## Trypanosoma cruzi TCDM_04552, Ribonucleoside-diphosphate reductase

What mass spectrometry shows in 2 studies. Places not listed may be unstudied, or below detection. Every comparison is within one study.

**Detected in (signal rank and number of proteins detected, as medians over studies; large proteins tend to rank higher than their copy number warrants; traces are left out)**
cultured cells — rank 320 of 3400 (2 studies, 320 to 330)
cultured cells (Trypanosoma cruzi with Rattus norvegicus) — rank 880 of 3100 (1 study)

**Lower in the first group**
metacyclic trypomastigotes vs epimastigotes — Trypanosoma cruzi Sylvio X10 metacyclic trypomastigotes purified from culture vs Trypanosoma cruzi Sylvio X10 epimastigotes from axenic culture — 1.5× (n=4)
amastigotes vs epimastigotes — Trypanosoma cruzi Sylvio X10 amastigotes purified from infected H9-C2 cardiomyocyte cultures vs Trypanosoma cruzi Sylvio X10 epimastigotes from axenic culture — 2.6× (n=4)
cell-derived trypomastigotes vs epimastigotes — Trypanosoma cruzi Sylvio X10 cell culture-derived trypomastigotes from infected H9-C2 cardiomyocyte cultures vs Trypanosoma cruzi Sylvio X10 epimastigotes from axenic culture — 1.7× (n=4)